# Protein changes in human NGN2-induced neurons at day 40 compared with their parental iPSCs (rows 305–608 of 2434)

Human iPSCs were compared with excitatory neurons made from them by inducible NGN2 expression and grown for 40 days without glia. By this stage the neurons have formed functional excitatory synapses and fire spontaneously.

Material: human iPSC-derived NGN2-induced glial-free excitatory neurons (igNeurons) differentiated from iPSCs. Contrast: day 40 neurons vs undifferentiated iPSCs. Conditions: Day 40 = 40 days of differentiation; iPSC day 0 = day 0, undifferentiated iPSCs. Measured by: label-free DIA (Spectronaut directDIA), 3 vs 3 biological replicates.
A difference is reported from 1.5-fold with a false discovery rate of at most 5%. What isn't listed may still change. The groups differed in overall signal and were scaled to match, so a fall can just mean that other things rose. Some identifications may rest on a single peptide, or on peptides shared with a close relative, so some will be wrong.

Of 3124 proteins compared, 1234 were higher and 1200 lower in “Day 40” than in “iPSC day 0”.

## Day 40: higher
NIPSNAP3A [Q9UFN0] | 30×, 3/3 agree, q=2e-06
TMEM65 [Q6PI78] | 28×, 3/3 agree, q=1e-05
ATP2B1 [P20020] | 28×, 3/3 agree, q=4e-07
SCRN1 [Q12765] | 28×, 3/3 agree, q=5e-07
RAB3A [P20336] | 27×, 3/3 agree, q=4e-06
BCS1L [Q9Y276] | 27×, 3/3 agree, q=0.0001
CADM1 [Q9BY67] | 27×, 3/3 agree, q=2e-06
KIAA0930 [Q6ICG6] | 27×, 3/3 agree, q=0.03
SGIP1 [Q9BQI5] | 27×, 3/3 agree, q=0.0004
CRMP1 [Q14194] | 26×, 3/3 agree, q=6e-07
SLC25A12 [O75746] | 26×, 3/3 agree, q=8e-07
NNT [Q13423] | 25×, 3/3 agree, q=4e-07
HPCAL4 [Q9UM19] | 25×, 3/3 agree, q=3e-05
BASP1 [P80723] | 25×, 3/3 agree, q=1e-05
ATAT1 [Q5SQI0] | 25×, 3/3 agree, q=6e-07
PRKACA [P17612] | 25×, 3/3 agree, q=0.001
ATP6V0A1 [Q93050] | 24×, 3/3 agree, q=6e-07
CLCN6 [P51797] | 24×, 3/3 agree, q=1e-06
ITFG1 [Q8TB96] | 24×, 3/3 agree, q=5e-06
CORO1A [P31146] | 24×, 3/3 agree, q=5e-07
NECAB2 [Q7Z6G3] | 24×, 3/3 agree, q=3e-05
ATP8A1 [Q9Y2Q0] | 23×, 3/3 agree, q=0.0006
PRAF2 [O60831] | 23×, 3/3 agree, q=2e-05
EPHB2 [P29323] | 23×, 3/3 agree, q=9e-06
MADD [Q8WXG6] | 23×, 3/3 agree, q=5e-05
ZC2HC1A [Q96GY0] | 23×, 3/3 agree, q=6e-05
DDAH1 [O94760] | 22×, 3/3 agree, q=2e-06
HSPA4L [O95757] | 22×, 3/3 agree, q=6e-07
CAMK2D [Q13557] | 21×, 3/3 agree, q=6e-07
ACYP1 [P07311] | 21×, 3/3 agree, q=4e-06
RAB2B [Q8WUD1] | 20×, 3/3 agree, q=8e-05
MAP1A [P78559] | 20×, 3/3 agree, q=6e-07
LIN7A [O14910] | 19×, 3/3 agree, q=3e-05
CLTB [P09497] | 19×, 3/3 agree, q=6e-07
SEPTIN3 [Q9UH03] | 19×, 3/3 agree, q=3e-06
MAP1B [P46821] | 18×, 3/3 agree, q=8e-07
APBB1 [O00213] | 18×, 3/3 agree, q=8e-06
HAGH [Q16775] | 18×, 3/3 agree, q=6e-07
DES [P17661] | 18×, 3/3 agree, q=4e-05
AK3 [Q9UIJ7] | 17×, 3/3 agree, q=7e-05
KIF5A [Q12840] | 17×, 3/3 agree, q=2e-06
NSF [P46459] | 17×, 3/3 agree, q=4e-07
TRIM2 [Q9C040] | 17×, 3/3 agree, q=1e-06
DPYSL5 [Q9BPU6] | 17×, 3/3 agree, q=8e-07
MROH1 [Q8NDA8] | 17×, 3/3 agree, q=0.0001
PTPN9 [P43378] | 17×, 3/3 agree, q=0.004
ATP12A [P54707] | 16×, 3/3 agree, q=0.0005
ALCAM [Q13740] | 16×, 3/3 agree, q=6e-07
MARK1 [Q9P0L2] | 16×, 3/3 agree, q=5e-06
TUBB1 [Q9H4B7] | 16×, 3/3 agree, q=6e-07
SCG3 [Q8WXD2] | 16×, 3/3 agree, q=0.002
GDI1 [P31150] | 16×, 3/3 agree, q=2e-06
NAXD [Q8IW45] | 15×, 3/3 agree, q=2e-05
CAMKV [Q8NCB2] | 15×, 3/3 agree, q=1e-06
STX12 [Q86Y82] | 15×, 3/3 agree, q=6e-05
FN3K [Q9H479] | 15×, 3/3 agree, q=5e-05
SEPTIN10 [Q9P0V9] | 15×, 2/2 agree, q=2e-06
SV2A [Q7L0J3] | 14×, 3/3 agree, q=3e-06
MTMR9 [Q96QG7] | 14×, 3/3 agree, q=0.002
CTSB [P07858] | 14×, 3/3 agree, q=8e-07
PAK3 [O75914] | 14×, 3/3 agree, q=0.0004
HTRA2 [O43464] | 14×, 3/3 agree, q=9e-06
CISD1 [Q9NZ45] | 14×, 3/3 agree, q=4e-05
SLC25A4 [P12235] | 14×, 3/3 agree, q=6e-07
FUCA1 [P04066] | 14×, 3/3 agree, q=1e-06
GABRA3 [P34903] | 14×, 3/3 agree, q=7e-06
IGSF3 [O75054] | 14×, 3/3 agree, q=3e-06
GNB1 [P62873] | 14×, 3/3 agree, q=6e-07
SERPINB9 [P50453] | 14×, 3/3 agree, q=9e-06
CLIP2 [Q9UDT6] | 14×, 3/3 agree, q=3e-05
ASTN1 [O14525] | 13×, 3/3 agree, q=0.002
AK1 [P00568] | 13×, 3/3 agree, q=6e-07
RAB39B [Q96DA2] | 13×, 3/3 agree, q=3e-05
PRNP [P04156] | 13×, 3/3 agree, q=1e-05
PTPRS [Q13332] | 13×, 3/3 agree, q=4e-06
DPYSL4 [O14531] | 12×, 3/3 agree, q=3e-06

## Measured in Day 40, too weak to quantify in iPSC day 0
ROBO2 [Q9HCK4] | 3/3 replicates
CLCN4 [P51793] | 3/3 replicates
PNPLA8 [Q9NP80] | 3/3 replicates
NOVA1 [P51513] | 3/3 replicates
TTC7B [Q86TV6] | 3/3 replicates
ERC2 [O15083] | 3/3 replicates
CLSTN3 [Q9BQT9] | 3/3 replicates
PCBP4 [P57723] | 3/3 replicates
ABLIM3 [O94929] | 3/3 replicates
CHGA [P10645] | 3/3 replicates
MPP3 [Q13368] | 3/3 replicates
CPNE7 [Q9UBL6] | 3/3 replicates
ABHD6 [Q9BV23] | 3/3 replicates
B4GALNT1 [Q00973] | 3/3 replicates
PDE4B [Q07343] | 3/3 replicates
NTM [Q9P121] | 3/3 replicates
SNX30 [Q5VWJ9] | 3/3 replicates
SCN3B [Q9NY72] | 3/3 replicates
DGKI [O75912] | 3/3 replicates
NCS1 [P62166] | 3/3 replicates
MAPK8IP3 [Q9UPT6] | 3/3 replicates
GRIA4 [P48058] | 3/3 replicates
SHC3 [Q92529] | 3/3 replicates
PCSK1 [P29120] | 3/3 replicates
RAPGEF4 [Q8WZA2] | 3/3 replicates
PPP1R14C [Q8TAE6] | 3/3 replicates
GALNT16 [Q8N428] | 3/3 replicates
SH3GL2 [Q99962] | 3/3 replicates
NYAP2 [Q9P242] | 3/3 replicates
SYT17 [Q9BSW7] | 3/3 replicates
DIP2C [Q9Y2E4] | 3/3 replicates
NLGN2 [Q8NFZ4] | 3/3 replicates
XKR7 [Q5GH72] | 3/3 replicates
TENM4 [Q6N022] | 3/3 replicates
SLC25A25 [Q6KCM7] | 3/3 replicates
GNB5 [O14775] | 3/3 replicates
CACNA1E [Q15878] | 3/3 replicates
BDNF [P23560] | 3/3 replicates
CNTNAP4 [Q9C0A0] | 3/3 replicates
LMTK3 [Q96Q04] | 3/3 replicates
DIRAS1 [O95057] | 3/3 replicates
GFRA1 [P56159] | 3/3 replicates
CBARP [Q8N350] | 3/3 replicates
SLC4A8 [Q2Y0W8] | 3/3 replicates
SEMA6D [Q8NFY4] | 3/3 replicates
AUH [Q13825] | 3/3 replicates
EFNB2 [P52799] | 3/3 replicates
ACTL6B [O94805] | 3/3 replicates
CPEB4 [Q17RY0] | 3/3 replicates
ELAVL4 [P26378] | 3/3 replicates
SRGAP1 [Q7Z6B7] | 3/3 replicates
RIPOR1 [Q6ZS17] | 3/3 replicates
DOCK3 [Q8IZD9] | 3/3 replicates
PDE10A [Q9Y233] | 3/3 replicates
ITSN1 [Q15811] | 3/3 replicates
RAB9B [Q9NP90] | 3/3 replicates
GRM2 [Q14416] | 3/3 replicates
FMN2 [Q9NZ56] | 3/3 replicates
ATP2B2 [Q01814] | 3/3 replicates
GRK5 [P34947] | 3/3 replicates
MPPED2 [Q15777] | 3/3 replicates
SCUBE1 [Q8IWY4] | 3/3 replicates
CARMIL3 [Q8ND23] | 3/3 replicates
DNAJC12 [Q9UKB3] | 3/3 replicates
FAAH [O00519] | 3/3 replicates
ABCA3 [Q99758] | 3/3 replicates
EPHA4 [P54764] | 3/3 replicates
SLC1A2 [P43004] | 3/3 replicates
MACROH2A1 [O75367] | 3/3 replicates
PRMT2 [P55345] | 3/3 replicates
SDK2 [Q58EX2] | 3/3 replicates
HECW2 [Q9P2P5] | 3/3 replicates
MTMR7 [Q9Y216] | 3/3 replicates
LYST [Q99698] | 3/3 replicates
CHGB [P05060] | 3/3 replicates
ALK [Q9UM73] | 3/3 replicates

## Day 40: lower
NUP50 [Q9UKX7] | 12×, 3/3 agree, q=2e-06
EXOSC8 [Q96B26] | 11×, 2/2 agree, q=2e-05
RPL18A [Q02543] | 11×, 3/3 agree, q=9e-07
NOP9 [Q86U38] | 11×, 3/3 agree, q=2e-05
RPL34 [P49207] | 11×, 3/3 agree, q=3e-06
NOSIP [Q9Y314] | 11×, 3/3 agree, q=0.0001
PDCD11 [Q14690] | 11×, 2/2 agree, q=4e-05
PHF6 [Q8IWS0] | 11×, 3/3 agree, q=2e-05
DRG1 [Q9Y295] | 10×, 3/3 agree, q=2e-05
MTHFD1 [P11586] | 10×, 3/3 agree, q=3e-06
CELF1 [Q92879] | 10×, 3/3 agree, q=2e-05
LAMC1 [P11047] | 10×, 3/3 agree, q=7e-05
ORC3 [Q9UBD5] | 10×, 2/2 agree, q=0.0001
SMARCD1 [Q96GM5] | 10×, 3/3 agree, q=5e-05
ZC3H15 [Q8WU90] | 9.9×, 3/3 agree, q=2e-05
SEPHS1 [P49903] | 9.9×, 3/3 agree, q=4e-06
H1-4 [P10412] | 9.8×, 2/2 agree, q=0.0001
KRT8 [P05787] | 9.8×, 3/3 agree, q=3e-06
F11R [Q9Y624] | 9.8×, 3/3 agree, q=7e-06
TRIM24 [O15164] | 9.7×, 2/2 agree, q=2e-05
PCID2 [Q5JVF3] | 9.7×, 2/2 agree, q=4e-05
BRAT1 [Q6PJG6] | 9.7×, 2/2 agree, q=4e-05
RPA1 [P27694] | 9.6×, 3/3 agree, q=0.0001
P3H1 [Q32P28] | 9.6×, 2/2 agree, q=1e-05
HMGB1 [P09429] | 9.6×, 3/3 agree, q=4e-06
TCOF1 [Q13428] | 9.6×, 3/3 agree, q=5e-06
RPL18 [Q07020] | 9.6×, 3/3 agree, q=1e-05
PODXL [O00592] | 9.5×, 3/3 agree, q=2e-05
PES1 [O00541] | 9.5×, 2/2 agree, q=9e-06
GNL3 [Q9BVP2] | 9.5×, 2/2 agree, q=5e-05
CD2BP2 [O95400] | 9.4×, 3/3 agree, q=0.0003
AAAS [Q9NRG9] | 9.4×, 3/3 agree, q=0.006
FEN1 [P39748] | 9.3×, 2/2 agree, q=0.0001
HMGB2 [P26583] | 9.2×, 3/3 agree, q=2e-05
SUPT16H [Q9Y5B9] | 9.2×, 3/3 agree, q=1e-06
SUPT5H [O00267] | 9.2×, 3/3 agree, q=1e-05
FGF2 [P09038] | 9.1×, 2/2 agree, q=0.0004
RPL32 [P62910] | 9×, 3/3 agree, q=4e-06
RPS8 [P62241] | 8.9×, 3/3 agree, q=1e-05
LUC7L [Q9NQ29] | 8.9×, 3/3 agree, q=4e-06
POLR2G [P62487] | 8.9×, 2/2 agree, q=0.0007
HMBS [P08397] | 8.8×, 3/3 agree, q=4e-06
LAMA1 [P25391] | 8.7×, 3/3 agree, q=8e-06
NAP1L1 [P55209] | 8.7×, 3/3 agree, q=4e-06
TRMT1 [Q9NXH9] | 8.7×, 3/3 agree, q=0.0003
SLC16A1 [P53985] | 8.6×, 3/3 agree, q=2e-05
EPB41L2 [O43491] | 8.6×, 3/3 agree, q=0.0008
DNAAF5 [Q86Y56] | 8.6×, 2/2 agree, q=1e-05
PLRG1 [O43660] | 8.5×, 3/3 agree, q=0.0006
CTSC [P53634] | 8.5×, 3/3 agree, q=2e-06
RPL7A [P62424] | 8.4×, 3/3 agree, q=5e-05
MAT2A [P31153] | 8.3×, 3/3 agree, q=8e-07
UMPS [P11172] | 8.2×, 3/3 agree, q=1e-06
WDR36 [Q8NI36] | 8.2×, 2/2 agree, q=0.0002
CPSF2 [Q9P2I0] | 8.2×, 3/3 agree, q=2e-05
LAMB1 [P07942] | 8.2×, 3/3 agree, q=0.0004
SMARCA5 [O60264] | 8.1×, 3/3 agree, q=0.007
DHX16 [O60231] | 8.1×, 3/3 agree, q=2e-05
XRN2 [Q9H0D6] | 8.1×, 3/3 agree, q=1e-05
HMGB3 [O15347] | 8.1×, 3/3 agree, q=5e-06
ADSL [P30566] | 8.1×, 3/3 agree, q=5e-06
ASNS [P08243] | 7.9×, 3/3 agree, q=8e-07
MAPK14 [Q16539] | 7.9×, 2/2 agree, q=7e-05
EHMT1 [Q9H9B1] | 7.9×, 2/2 agree, q=0.0003
LMNB1 [P20700] | 7.8×, 3/3 agree, q=1e-06
NOL6 [Q9H6R4] | 7.8×, 2/2 agree, q=0.0001
NFYC [Q13952] | 7.8×, 3/3 agree, q=1e-05
RPL24 [P83731] | 7.8×, 3/3 agree, q=5e-05
RPL27A [P46776] | 7.8×, 3/3 agree, q=1e-06
UGP2 [Q16851] | 7.7×, 3/3 agree, q=3e-06
RPS24 [P62847] | 7.7×, 3/3 agree, q=2e-05
TEX10 [Q9NXF1] | 7.7×, 3/3 agree, q=7e-06
DDX5 [P17844] | 7.7×, 3/3 agree, q=1e-06
PSPH [P78330] | 7.6×, 3/3 agree, q=7e-05
SRPK1 [Q96SB4] | 7.6×, 2/2 agree, q=0.0004
EZR [P15311] | 7.6×, 3/3 agree, q=2e-06

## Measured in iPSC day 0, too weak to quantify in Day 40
DCAF13 [Q9NV06] | 3/3 replicates
STEEP1 [Q9H5V9] | 3/3 replicates
PRIM1 [P49642] | 3/3 replicates
RBM27 [Q9P2N5] | 3/3 replicates
BRD2 [P25440] | 3/3 replicates
NVL [O15381] | 3/3 replicates
RPL22L1 [Q6P5R6] | 3/3 replicates
NME4 [O00746] | 3/3 replicates
NFATC2IP [Q8NCF5] | 3/3 replicates
CDC20 [Q12834] | 3/3 replicates
ITGB5 [P18084] | 3/3 replicates
GRB7 [Q14451] | 3/3 replicates
PPIG [Q13427] | 3/3 replicates
PYCARD [Q9ULZ3] | 3/3 replicates
EXOSC9 [Q06265] | 3/3 replicates
CRTAP [O75718] | 3/3 replicates
HDAC1 [Q13547] | 3/3 replicates
WAPL [Q7Z5K2] | 3/3 replicates
GINS3 [Q9BRX5] | 3/3 replicates
TPM2 [P07951] | 3/3 replicates
ZNF281 [Q9Y2X9] | 3/3 replicates
CDK7 [P50613] | 3/3 replicates
BMS1 [Q14692] | 3/3 replicates
FANCI [Q9NVI1] | 3/3 replicates
NOC4L [Q9BVI4] | 3/3 replicates
KNOP1 [Q1ED39] | 3/3 replicates
UTP6 [Q9NYH9] | 3/3 replicates
CTCF [P49711] | 3/3 replicates
EXOSC3 [Q9NQT5] | 3/3 replicates
DDX54 [Q8TDD1] | 3/3 replicates
CHD8 [Q9HCK8] | 3/3 replicates
CKAP2 [Q8WWK9] | 3/3 replicates
KIFC1 [Q9BW19] | 3/3 replicates
POGLUT2 [Q6UW63] | 3/3 replicates
AATF [Q9NY61] | 3/3 replicates
ZNF217 [O75362] | 3/3 replicates
RHOG [P84095] | 3/3 replicates
POLD2 [P49005] | 3/3 replicates
RNASEH2B [Q5TBB1] | 3/3 replicates
GNL2 [Q13823] | 3/3 replicates
POLR1B [Q9H9Y6] | 3/3 replicates
RBM47 [A0AV96] | 3/3 replicates
BUB1 [O43683] | 3/3 replicates
TLE1 [Q04724] | 3/3 replicates
SPATS2L [Q9NUQ6] | 3/3 replicates
DHX57 [Q6P158] | 3/3 replicates
GNPNAT1 [Q96EK6] | 3/3 replicates
INTS4 [Q96HW7] | 3/3 replicates
JMJD1C [Q15652] | 3/3 replicates
NDC1 [Q9BTX1] | 3/3 replicates
PIPOX [Q9P0Z9] | 3/3 replicates
NIBAN1 [Q9BZQ8] | 3/3 replicates
POLR3A [O14802] | 3/3 replicates
KIF4A [O95239] | 3/3 replicates
ECT2 [Q9H8V3] | 3/3 replicates
RAD50 [Q92878] | 3/3 replicates
GTF3C1 [Q12789] | 3/3 replicates
PUM2 [Q8TB72] | 3/3 replicates
POLR1A [O95602] | 3/3 replicates
ZNF622 [Q969S3] | 3/3 replicates
ATF7IP [Q6VMQ6] | 3/3 replicates
KIF20A [O95235] | 3/3 replicates
INTS14 [Q96SY0] | 3/3 replicates
CUSTOS [Q96C57] | 3/3 replicates
GPC4 [O75487] | 3/3 replicates
LRRFIP1 [Q32MZ4] | 3/3 replicates
TP53BP2 [Q13625] | 3/3 replicates
ARAF [P10398] | 3/3 replicates
HPF1 [Q9NWY4] | 3/3 replicates
IVNS1ABP [Q9Y6Y0] | 3/3 replicates
BOP1 [Q14137] | 3/3 replicates
REPIN1 [Q9BWE0] | 3/3 replicates
SP1 [P08047] | 3/3 replicates
DNAAF2 [Q9NVR5] | 3/3 replicates
UGT8 [Q16880] | 3/3 replicates
NAV2 [Q8IVL1] | 3/3 replicates